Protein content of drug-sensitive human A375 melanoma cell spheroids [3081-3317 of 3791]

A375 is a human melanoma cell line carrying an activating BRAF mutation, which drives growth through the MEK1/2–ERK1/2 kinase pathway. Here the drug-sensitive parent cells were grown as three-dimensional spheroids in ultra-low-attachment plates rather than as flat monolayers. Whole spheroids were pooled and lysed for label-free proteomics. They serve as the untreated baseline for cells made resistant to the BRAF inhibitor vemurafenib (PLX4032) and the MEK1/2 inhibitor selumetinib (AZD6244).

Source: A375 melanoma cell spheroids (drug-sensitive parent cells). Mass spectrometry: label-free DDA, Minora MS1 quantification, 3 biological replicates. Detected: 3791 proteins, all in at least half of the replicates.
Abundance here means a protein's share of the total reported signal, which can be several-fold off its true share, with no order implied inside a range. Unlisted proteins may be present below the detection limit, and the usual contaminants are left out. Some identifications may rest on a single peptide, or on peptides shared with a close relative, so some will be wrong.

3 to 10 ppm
{"gene": "AAMP", "accession": "C9JTS3", "protein": "Angio-associated migratory cell protein"}
{"gene": "ACSL1", "accession": "B7Z3Z9", "protein": "Long-chain-fatty-acid--CoA ligase 1"}
{"gene": "ADA", "accession": "F5GWI4", "protein": "Adenosine deaminase"}
{"gene": "APOBEC3C", "accession": "Q9NRW3", "protein": "DNA dC->dU-editing enzyme APOBEC-3C"}
{"gene": "APP", "accession": "H7C0V9", "protein": "Amyloid-beta precursor protein"}
{"gene": "APPL1", "accession": "Q9UKG1", "protein": "DCC-interacting protein 13-alpha"}
{"gene": "ATP2C1", "accession": "P98194", "protein": "Calcium-transporting ATPase type 2C member 1"}
{"gene": "C6orf120", "accession": "Q7Z4R8", "protein": "UPF0669 protein C6orf120"}
{"gene": "C8orf33", "accession": "A0A3B3IRR6", "protein": "UPF0488 protein C8orf33"}
{"gene": "CABP5", "accession": "Q9NP86", "protein": "Calcium-binding protein 5"}
{"gene": "CADPS2", "accession": "F8W8P5", "protein": "Calcium-dependent secretion activator 2"}
{"gene": "CAPN7", "accession": "H7C1B7", "protein": "Calpain-7"}
{"gene": "CAVIN3", "accession": "E9PIE3", "protein": "Caveolae-associated protein 3"}
{"gene": "CCDC6", "accession": "Q16204", "protein": "Coiled-coil domain-containing protein 6"}
{"gene": "CCDC73", "accession": "Q6ZRK6", "protein": "Coiled-coil domain-containing protein 73"}
{"gene": "CCNT1", "accession": "O60563", "protein": "Cyclin-T1"}
{"gene": "CD151", "accession": "K4DIA7", "protein": "Tetraspanin"}
{"gene": "CDK11A", "accession": "Q9UQ88", "protein": "Cyclin-dependent kinase 11A"}
{"gene": "CETN2", "accession": "P41208", "protein": "Centrin-2"}
{"gene": "CLASP1", "accession": "Q7Z460", "protein": "CLIP-associating protein 1"}
{"gene": "CLN6", "accession": "A0A1B0GTD3", "protein": "Ceroid-lipofuscinosis neuronal protein 6"}
{"gene": "CNOT4", "accession": "O95628", "protein": "CCR4-NOT transcription complex subunit 4"}
{"gene": "COG2", "accession": "Q14746", "protein": "Conserved oligomeric Golgi complex subunit 2"}
{"gene": "COQ5", "accession": "Q5HYK3", "protein": "2-methoxy-6-polyprenyl-1,4-benzoquinol methylase, mitochondrial"}
{"gene": "CWC22", "accession": "B7WP74", "protein": "Pre-mRNA-splicing factor CWC22 homolog"}
{"gene": "CWC27", "accession": "D6REK3", "protein": "Spliceosome-associated protein CWC27 homolog"}
{"gene": "CYBC1", "accession": "J3QRG5", "protein": "Cytochrome b-245 chaperone 1"}
{"gene": "CYBRD1", "accession": "Q53TN4", "protein": "Plasma membrane ascorbate-dependent reductase CYBRD1"}
{"gene": "DCTN6", "accession": "E5RK00", "protein": "Dynactin subunit 6"}
{"gene": "DDR2", "accession": "Q16832", "protein": "Discoidin domain-containing receptor 2"}
{"gene": "DDRGK1", "accession": "Q96HY6", "protein": "DDRGK domain-containing protein 1"}
{"gene": "DDX31", "accession": "Q9H8H2", "protein": "ATP-dependent DNA helicase DDX31"}
{"gene": "DHX38", "accession": "Q92620", "protein": "Pre-mRNA-splicing factor ATP-dependent RNA helicase PRP16"}
{"gene": "DOLPP1", "accession": "Q86YN1", "protein": "Dolichyldiphosphatase 1"}
{"gene": "DRG2", "accession": "A8MZF9", "protein": "Developmentally-regulated GTP-binding protein 2"}
{"gene": "ELP3", "accession": "B4DKA4", "protein": "Elongator complex protein 3"}
{"gene": "EML2", "accession": "C9JRL6", "protein": "Echinoderm microtubule-associated protein-like 2"}
{"gene": "EML4", "accession": "Q9HC35", "protein": "Echinoderm microtubule-associated protein-like 4"}
{"gene": "ENDOG", "accession": "Q14249", "protein": "Endonuclease G, mitochondrial"}
{"gene": "EPN1", "accession": "Q9Y6I3", "protein": "Epsin-1"}
{"gene": "FAM114A2", "accession": "E5RHI8", "protein": "Protein FAM114A2"}
{"gene": "FAM234A", "accession": "H7C2U8", "protein": "Protein FAM234A"}
{"gene": "FAM91A1", "accession": "E7ER68", "protein": "Protein FAM91A1"}
{"gene": "FMR1", "accession": "A8MQB8", "protein": "Synaptic functional regulator FMR1"}
{"gene": "FOXRED1", "accession": "Q96CU9", "protein": "FAD-dependent oxidoreductase domain-containing protein 1"}
{"gene": "FUNDC2", "accession": "Q9BWH2", "protein": "FUN14 domain-containing protein 2"}
{"gene": "FUT8", "accession": "Q9BYC5", "protein": "Alpha-(1,6)-fucosyltransferase"}
{"gene": "FYCO1", "accession": "Q9BQS8", "protein": "FYVE and coiled-coil domain-containing protein 1"}
{"gene": "GATAD2A", "accession": "Q86YP4", "protein": "Transcriptional repressor p66-alpha"}
{"gene": "GGA1", "accession": "Q9UJY5", "protein": "ADP-ribosylation factor-binding protein GGA1"}
{"gene": "GNAI1", "accession": "P63096", "protein": "Guanine nucleotide-binding protein G(i) subunit alpha-1"}
{"gene": "GNG7", "accession": "O60262", "protein": "Guanine nucleotide-binding protein G(I)/G(S)/G(O) subunit gamma-7"}
{"gene": "GOSR1", "accession": "E9PCW1", "protein": "Golgi SNAP receptor complex member 1"}
{"gene": "GOSR2", "accession": "A0A1W2PQ12", "protein": "Golgi SNAP receptor complex member 2"}
{"gene": "GPR141", "accession": "Q7Z602", "protein": "Probable G-protein coupled receptor 141"}
{"gene": "GSDMC", "accession": "A0A2R8Y5J4", "protein": "Gasdermin-C"}
{"gene": "H7C417", "accession": "H7C417", "protein": "CRAL-TRIO domain-containing protein"}
{"gene": "HGF", "accession": "A0A2R8YEI1", "protein": "Hepatocyte growth factor"}
{"gene": "KCMF1", "accession": "Q9P0J7", "protein": "E3 ubiquitin-protein ligase KCMF1"}
{"gene": "LARP4", "accession": "Q71RC2", "protein": "La-related protein 4"}
{"gene": "LENG9", "accession": "Q96B70", "protein": "Leukocyte receptor cluster member 9"}
{"gene": "LMF2", "accession": "Q9BU23", "protein": "Lipase maturation factor 2"}
{"gene": "LPP", "accession": "A0A087WZF1", "protein": "Lipoma-preferred partner"}
{"gene": "LRSAM1", "accession": "Q6UWE0", "protein": "E3 ubiquitin-protein ligase LRSAM1"}
{"gene": "LSM7", "accession": "A0A087X2I5", "protein": "U6 snRNA-associated Sm-like protein LSm7"}
{"gene": "LZTFL1", "accession": "H7C488", "protein": "Leucine zipper transcription factor-like protein 1"}
{"gene": "MARCKS", "accession": "P29966", "protein": "Myristoylated alanine-rich C-kinase substrate"}
{"gene": "MFSD12", "accession": "Q6NUT3", "protein": "Major facilitator superfamily domain-containing protein 12"}
{"gene": "MGAT4B", "accession": "H0YB84", "protein": "Alpha-1,3-mannosyl-glycoprotein 4-beta-N-acetylglucosaminyltransferase B"}
{"gene": "MID1", "accession": "A0A087X255", "protein": "E3 ubiquitin-protein ligase Midline-1"}
{"gene": "MON2", "accession": "F8VZV1", "protein": "Protein MON2 homolog"}
{"gene": "MPRIP", "accession": "A0A494BZV2", "protein": "Myosin phosphatase Rho-interacting protein"}
{"gene": "MRPL10", "accession": "Q7Z7H8", "protein": "Large ribosomal subunit protein uL10m"}
{"gene": "MRPL52", "accession": "Q86TS9", "protein": "Large ribosomal subunit protein mL52"}
{"gene": "MRPL55", "accession": "X6R631", "protein": "39S ribosomal protein L55, mitochondrial"}
{"gene": "MRPS2", "accession": "Q9Y399", "protein": "Small ribosomal subunit protein uS2m"}
{"gene": "MRPS25", "accession": "P82663", "protein": "Small ribosomal subunit protein mS25"}
{"gene": "MTX3", "accession": "Q5HYI7", "protein": "Metaxin-3"}
{"gene": "MYEF2", "accession": "A0A087WUT0", "protein": "Myelin expression factor 2"}
{"gene": "NAA25", "accession": "Q14CX7", "protein": "N-alpha-acetyltransferase 25, NatB auxiliary subunit"}
{"gene": "NABP2", "accession": "Q9BQ15", "protein": "SOSS complex subunit B1"}
{"gene": "NAPRT", "accession": "Q6XQN6", "protein": "Nicotinate phosphoribosyltransferase"}
{"gene": "NELFE", "accession": "A0A0A0MSN9", "protein": "Negative elongation factor E"}
{"gene": "NFIA", "accession": "B1AKN6", "protein": "Nuclear factor 1"}
{"gene": "NLRP3", "accession": "Q96P20", "protein": "NACHT, LRR and PYD domains-containing protein 3"}
{"gene": "NLRX1", "accession": "Q86UT6", "protein": "NLR family member X1"}
{"gene": "NT5DC2", "accession": "H7C519", "protein": "5'-nucleotidase domain-containing protein 2"}
{"gene": "NUDT9", "accession": "D6RAW2", "protein": "ADP-ribose pyrophosphatase, mitochondrial"}
{"gene": "OXA1L", "accession": "Q15070", "protein": "Mitochondrial inner membrane protein OXA1L"}
{"gene": "PACS1", "accession": "Q6VY07", "protein": "Phosphofurin acidic cluster sorting protein 1"}
{"gene": "PACSIN2", "accession": "Q9UNF0", "protein": "Protein kinase C and casein kinase substrate in neurons protein 2"}
{"gene": "PACSIN3", "accession": "H0YDM6", "protein": "Protein kinase C and casein kinase substrate in neurons protein 3"}
{"gene": "PCSK1", "accession": "P29120", "protein": "Neuroendocrine convertase 1"}
{"gene": "PDE5A", "accession": "O76074", "protein": "cGMP-specific 3',5'-cyclic phosphodiesterase"}
{"gene": "PHYH", "accession": "O14832", "protein": "Phytanoyl-CoA dioxygenase, peroxisomal"}
{"gene": "PITPNC1", "accession": "A0A0C4DGP0", "protein": "Cytoplasmic phosphatidylinositol transfer protein 1"}
{"gene": "PITX3", "accession": "O75364", "protein": "Pituitary homeobox 3"}
{"gene": "PLXNC1", "accession": "O60486", "protein": "Plexin-C1"}
{"gene": "POFUT2", "accession": "Q9Y2G5", "protein": "GDP-fucose protein O-fucosyltransferase 2"}
{"gene": "POGLUT1", "accession": "Q8NBL1", "protein": "Protein O-glucosyltransferase 1"}
{"gene": "POLR3F", "accession": "Q9H1D9", "protein": "DNA-directed RNA polymerase III subunit RPC6"}
{"gene": "PPP1R11", "accession": "O60927", "protein": "E3 ubiquitin-protein ligase PPP1R11"}
{"gene": "PPP6C", "accession": "O00743", "protein": "Serine/threonine-protein phosphatase 6 catalytic subunit"}
{"gene": "PRKAG1", "accession": "P54619", "protein": "5'-AMP-activated protein kinase subunit gamma-1"}
{"gene": "PRORP", "accession": "O15091", "protein": "Mitochondrial ribonuclease P catalytic subunit"}
{"gene": "PRPSAP2", "accession": "E7EW35", "protein": "Phosphoribosyl pyrophosphate synthase-associated protein 2"}
{"gene": "PTPRG", "accession": "P23470", "protein": "Receptor-type tyrosine-protein phosphatase gamma"}
{"gene": "PXYLP1", "accession": "B7Z4T2", "protein": "2-phosphoxylose phosphatase 1"}
{"gene": "RAB4A", "accession": "P20338", "protein": "Ras-related protein Rab-4A"}
{"gene": "RACGAP1", "accession": "Q9H0H5", "protein": "Rac GTPase-activating protein 1"}
{"gene": "RASA1", "accession": "P20936", "protein": "Ras GTPase-activating protein 1"}
{"gene": "RBM15", "accession": "A0A499FJY3", "protein": "RNA-binding protein 15"}
{"gene": "RCOR1", "accession": "Q9UKL0", "protein": "REST corepressor 1"}
{"gene": "RNASEH2C", "accession": "H0YEF3", "protein": "Ribonuclease H2 subunit C"}
{"gene": "RNF113A", "accession": "O15541", "protein": "E3 ubiquitin-protein ligase RNF113A"}
{"gene": "RNF214", "accession": "Q8ND24", "protein": "RING finger protein 214"}
{"gene": "RNF40", "accession": "H3BP71", "protein": "E3 ubiquitin protein ligase"}
{"gene": "RPP30", "accession": "Q5VU11", "protein": "Ribonuclease P protein subunit p30"}
{"gene": "RPRD1A", "accession": "K7EP82", "protein": "Regulation of nuclear pre-mRNA domain-containing protein 1A"}
{"gene": "RRAGC", "accession": "Q9HB90", "protein": "Ras-related GTP-binding protein C"}
{"gene": "RRM1", "accession": "P23921", "protein": "Ribonucleoside-diphosphate reductase large subunit"}
{"gene": "RTRAF", "accession": "Q9Y224", "protein": "RNA transcription, translation and transport factor protein"}
{"gene": "SCAMP2", "accession": "O15127", "protein": "Secretory carrier-associated membrane protein 2"}
{"gene": "SCYL1", "accession": "Q96KG9", "protein": "N-terminal kinase-like protein"}
{"gene": "SDF2", "accession": "Q99470", "protein": "Stromal cell-derived factor 2"}
{"gene": "SEPTIN6", "accession": "Q14141", "protein": "Septin-6"}
{"gene": "SH3GLB2", "accession": "B7ZC39", "protein": "Endophilin-B2"}
{"gene": "SIRT5", "accession": "Q9NXA8", "protein": "NAD-dependent protein deacylase sirtuin-5, mitochondrial"}
{"gene": "SLC39A1", "accession": "Q5T4K3", "protein": "Zinc transporter ZIP1"}
{"gene": "SLC7A2", "accession": "A0A1W2PR06", "protein": "Cationic amino acid transporter 2"}
{"gene": "SMPD1", "accession": "P17405", "protein": "Sphingomyelin phosphodiesterase"}
{"gene": "SRSF4", "accession": "A0A0D9SEM4", "protein": "Serine/arginine-rich-splicing factor 4"}
{"gene": "STARD3NL", "accession": "O95772", "protein": "STARD3 N-terminal-like protein"}
{"gene": "STXBP1", "accession": "P61764", "protein": "Syntaxin-binding protein 1"}
{"gene": "SUGP2", "accession": "M0R3F6", "protein": "SURP and G-patch domain-containing protein 2"}
{"gene": "SYT9", "accession": "Q86SS6", "protein": "Synaptotagmin-9"}
{"gene": "SYVN1", "accession": "E9PMA1", "protein": "E3 ubiquitin-protein ligase synoviolin"}
{"gene": "TAMM41", "accession": "Q96BW9", "protein": "Phosphatidate cytidylyltransferase, mitochondrial"}
{"gene": "TATDN1", "accession": "A0A0D9SGD3", "protein": "Putative deoxyribonuclease TATDN1"}
{"gene": "TFCP2", "accession": "Q12800", "protein": "Alpha-globin transcription factor CP2"}
{"gene": "THOC2", "accession": "Q8NI27", "protein": "THO complex subunit 2"}
{"gene": "THOC3", "accession": "Q96J01", "protein": "THO complex subunit 3"}
{"gene": "TIMM21", "accession": "Q9BVV7", "protein": "Mitochondrial import inner membrane translocase subunit Tim21"}
{"gene": "TIMP3", "accession": "P35625", "protein": "Metalloproteinase inhibitor 3"}
{"gene": "TMEM11", "accession": "P17152", "protein": "Transmembrane protein 11, mitochondrial"}
{"gene": "TMEM126B", "accession": "Q8IUX1", "protein": "Complex I assembly factor TMEM126B, mitochondrial"}
{"gene": "TMEM30A", "accession": "Q9NV96", "protein": "Cell cycle control protein 50A"}
{"gene": "TRAF1", "accession": "Q13077", "protein": "TNF receptor-associated factor 1"}
{"gene": "TRIM47", "accession": "Q96LD4", "protein": "E3 ubiquitin-protein ligase TRIM47"}
{"gene": "TSPYL6", "accession": "Q8N831", "protein": "Testis-specific Y-encoded-like protein 6"}
{"gene": "TTYH3", "accession": "Q9C0H2", "protein": "Protein tweety homolog 3"}
{"gene": "TUBGCP2", "accession": "Q9BSJ2", "protein": "Gamma-tubulin complex component 2"}
{"gene": "TUSC3", "accession": "D6RIY7", "protein": "Tumor suppressor candidate 3"}
{"gene": "UBE2R2", "accession": "Q712K3", "protein": "Ubiquitin-conjugating enzyme E2 R2"}
{"gene": "UCKL1", "accession": "Q5JWV1", "protein": "Uridine-cytidine kinase-like 1"}
{"gene": "UTP25", "accession": "Q68CQ4", "protein": "U3 small nucleolar RNA-associated protein 25 homolog"}
{"gene": "VPS13A", "accession": "Q96RL7", "protein": "Intermembrane lipid transfer protein VPS13A"}
{"gene": "VPS26C", "accession": "A8MTY9", "protein": "Vacuolar protein sorting-associated protein 26C"}
{"gene": "VPS33A", "accession": "Q96AX1", "protein": "Vacuolar protein sorting-associated protein 33A"}
{"gene": "VPS41", "accession": "P49754", "protein": "Vacuolar protein sorting-associated protein 41 homolog"}
{"gene": "VPS4B", "accession": "O75351", "protein": "Vacuolar protein sorting-associated protein 4B"}
{"gene": "WARS2", "accession": "Q9UGM6", "protein": "Tryptophan--tRNA ligase, mitochondrial"}
{"gene": "WASH4P", "accession": "A8MWX3", "protein": "Putative WAS protein family homolog 4"}
{"gene": "WLS", "accession": "H0YCG9", "protein": "Protein wntless homolog"}
{"gene": "XPC", "accession": "Q01831", "protein": "DNA repair protein complementing XP-C cells"}
{"gene": "YIPF3", "accession": "H0Y9A1", "protein": "Protein YIPF3"}
{"gene": "YIPF6", "accession": "Q96EC8", "protein": "Protein YIPF6"}
{"gene": "YTHDF1", "accession": "Q9BYJ9", "protein": "YTH domain-containing family protein 1"}
{"gene": "ZNF142", "accession": "P52746", "protein": "Zinc finger protein 142"}
{"gene": "ZNF608", "accession": "Q9ULD9", "protein": "Zinc finger protein 608"}

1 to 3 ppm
{"gene": "AAR2", "protein_id": "Q9Y312", "protein_name": "Protein AAR2 homolog"}
{"gene": "ACOT8", "protein_id": "O14734", "protein_name": "Acyl-coenzyme A thioesterase 8"}
{"gene": "ARIH2", "protein_id": "O95376", "protein_name": "E3 ubiquitin-protein ligase ARIH2"}
{"gene": "ATG3", "protein_id": "Q9NT62", "protein_name": "Ubiquitin-like-conjugating enzyme ATG3"}
{"gene": "ATM", "protein_id": "Q13315", "protein_name": "Serine-protein kinase ATM"}
{"gene": "BCKDHB", "protein_id": "P21953", "protein_name": "2-oxoisovalerate dehydrogenase subunit beta, mitochondrial"}
{"gene": "BLOC1S6", "protein_id": "H3BST1", "protein_name": "Biogenesis of lysosome-related organelles complex 1 subunit 6"}
{"gene": "C5orf22", "protein_id": "Q49AR2", "protein_name": "UPF0489 protein C5orf22"}
{"gene": "CCDC137", "protein_id": "Q6PK04", "protein_name": "Coiled-coil domain-containing protein 137"}
{"gene": "CERT1", "protein_id": "A0A2R8YE59", "protein_name": "Ceramide transporter 1"}
{"gene": "COG5", "protein_id": "Q9UP83", "protein_name": "Conserved oligomeric Golgi complex subunit 5"}
{"gene": "COMMD2", "protein_id": "Q86X83", "protein_name": "COMM domain-containing protein 2"}
{"gene": "CORO1A", "protein_id": "P31146", "protein_name": "Coronin-1A"}
{"gene": "CREG1", "protein_id": "O75629", "protein_name": "Protein CREG1"}
{"gene": "DENND2B", "protein_id": "P78524", "protein_name": "DENN domain-containing protein 2B"}
{"gene": "DIP2B", "protein_id": "Q9P265", "protein_name": "Disco-interacting protein 2 homolog B"}
{"gene": "DIS3L", "protein_id": "Q8TF46", "protein_name": "DIS3-like exonuclease 1"}
{"gene": "DPH2", "protein_id": "Q9BQC3", "protein_name": "2-(3-amino-3-carboxypropyl)histidine synthase subunit 2"}
{"gene": "DUSP3", "protein_id": "P51452", "protein_name": "Dual specificity protein phosphatase 3"}
{"gene": "DYNC2I1", "protein_id": "Q8WVS4", "protein_name": "Cytoplasmic dynein 2 intermediate chain 1"}
{"gene": "DYNLRB1", "protein_id": "B1AKR6", "protein_name": "Dynein light chain roadblock-type 1"}
{"gene": "EXOC2", "protein_id": "Q96KP1", "protein_name": "Exocyst complex component 2"}
{"gene": "FRYL", "protein_id": "F2Z2S2", "protein_name": "Protein furry homolog-like"}
{"gene": "GALC", "protein_id": "P54803", "protein_name": "Galactocerebrosidase"}
{"gene": "GCKR", "protein_id": "Q14397", "protein_name": "Glucokinase regulatory protein"}
{"gene": "GDA", "protein_id": "Q9Y2T3", "protein_name": "Guanine deaminase"}
{"gene": "GUF1", "protein_id": "Q8N442", "protein_name": "Translation factor GUF1, mitochondrial"}
{"gene": "HIP1", "protein_id": "O00291", "protein_name": "Huntingtin-interacting protein 1"}
{"gene": "HLA-DMB", "protein_id": "P28068", "protein_name": "HLA class II histocompatibility antigen, DM beta chain"}
{"gene": "KIF1BP", "protein_id": "A0A1B0GUA3", "protein_name": "KIF1-binding protein"}
{"gene": "KIF23", "protein_id": "A0A2U3TZL8", "protein_name": "Kinesin-like protein"}
{"gene": "LGMN", "protein_id": "G3V4E4", "protein_name": "Legumain"}
{"gene": "LPCAT4", "protein_id": "Q643R3", "protein_name": "Lysophospholipid acyltransferase LPCAT4"}
{"gene": "MAPRE2", "protein_id": "K7EL66", "protein_name": "Microtubule-associated protein RP/EB family member 2"}
{"gene": "MDN1", "protein_id": "Q9NU22", "protein_name": "Midasin"}
{"gene": "MFN2", "protein_id": "O95140", "protein_name": "Mitofusin-2"}
{"gene": "MOCS1", "protein_id": "Q9NZB8", "protein_name": "Molybdenum cofactor biosynthesis protein 1"}
{"gene": "NDRG3", "protein_id": "Q5TH30", "protein_name": "NDRG family member 3, isoform CRA_c"}
{"gene": "NEU1", "protein_id": "Q99519", "protein_name": "Sialidase-1"}
{"gene": "NOP9", "protein_id": "A0A3B3ISH6", "protein_name": "Nucleolar protein 9"}
{"gene": "OCRL", "protein_id": "Q01968", "protein_name": "Inositol polyphosphate 5-phosphatase OCRL"}
{"gene": "PAK1IP1", "protein_id": "Q9NWT1", "protein_name": "p21-activated protein kinase-interacting protein 1"}
{"gene": "PANK4", "protein_id": "H0YA26", "protein_name": "Pantothenate kinase 4"}
{"gene": "PDXP", "protein_id": "Q96GD0", "protein_name": "Chronophin"}
{"gene": "PHC2", "protein_id": "A0A0A0MSI2", "protein_name": "Polyhomeotic-like protein 2"}
{"gene": "PLA2G15", "protein_id": "Q8NCC3", "protein_name": "Lysosomal phospholipase A and acyltransferase"}
{"gene": "POLR3G", "protein_id": "D6RJH6", "protein_name": "DNA-directed RNA polymerase III subunit RPC7"}
{"gene": "PPP4C", "protein_id": "P60510", "protein_name": "Serine/threonine-protein phosphatase 4 catalytic subunit"}
{"gene": "PPWD1", "protein_id": "D6RD43", "protein_name": "Peptidylprolyl isomerase domain and WD repeat-containing protein 1"}
{"gene": "PRKACB", "protein_id": "A0A0A0MS54", "protein_name": "cAMP-dependent protein kinase catalytic subunit beta"}
{"gene": "PRKCG", "protein_id": "P05129", "protein_name": "Protein kinase C gamma type"}
{"gene": "PSMG1", "protein_id": "O95456", "protein_name": "Proteasome assembly chaperone 1"}
{"gene": "PYROXD2", "protein_id": "Q8N2H3", "protein_name": "Pyridine nucleotide-disulfide oxidoreductase domain-containing protein 2"}
{"gene": "RABGGTA", "protein_id": "H0YLH3", "protein_name": "Geranylgeranyl transferase type-2 subunit alpha"}
{"gene": "RALGAPB", "protein_id": "Q86X10", "protein_name": "Ral GTPase-activating protein subunit beta"}
{"gene": "RBBP5", "protein_id": "Q15291", "protein_name": "Retinoblastoma-binding protein 5"}
{"gene": "RETSAT", "protein_id": "Q6NUM9", "protein_name": "All-trans-retinol 13,14-reductase"}
{"gene": "RFPL2", "protein_id": "O75678", "protein_name": "Ret finger protein-like 2"}
{"gene": "SCPEP1", "protein_id": "Q9HB40", "protein_name": "Retinoid-inducible serine carboxypeptidase"}
{"gene": "TMEM263", "protein_id": "Q8WUH6", "protein_name": "Transmembrane protein 263"}
{"gene": "TRIM24", "protein_id": "O15164", "protein_name": "Transcription intermediary factor 1-alpha"}
{"gene": "UAP1L1", "protein_id": "Q3KQV9", "protein_name": "UDP-N-acetylhexosamine pyrophosphorylase-like protein 1"}
{"gene": "UBE2D1", "protein_id": "P51668", "protein_name": "Ubiquitin-conjugating enzyme E2 D1"}
{"gene": "UBE2O", "protein_id": "K7ES11", "protein_name": "(E3-independent) E2 ubiquitin-conjugating enzyme"}
{"gene": "UNC93B1", "protein_id": "Q9H1C4", "protein_name": "Protein unc-93 homolog B1"}
{"gene": "UTRN", "protein_id": "P46939", "protein_name": "Utrophin"}
{"gene": "ZMYND8", "protein_id": "A0A087WYS3", "protein_name": "Protein kinase C-binding protein 1"}